Title: Leukotriene B4

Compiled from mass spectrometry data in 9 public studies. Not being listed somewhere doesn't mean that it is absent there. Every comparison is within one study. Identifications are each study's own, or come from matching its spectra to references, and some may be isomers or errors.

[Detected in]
• blood plasma (Homo sapiens) | 3 studies
• eggs (Aedes albopictus) | 1 study
• blood serum (Homo sapiens) | 1 study
• sputum (Homo sapiens) | 1 study
• heart (Mus musculus) | 1 study
• amniotic fluid (Rattus norvegicus) | 1 study
• blood plasma (Tamiasciurus hudsonicus) | 1 study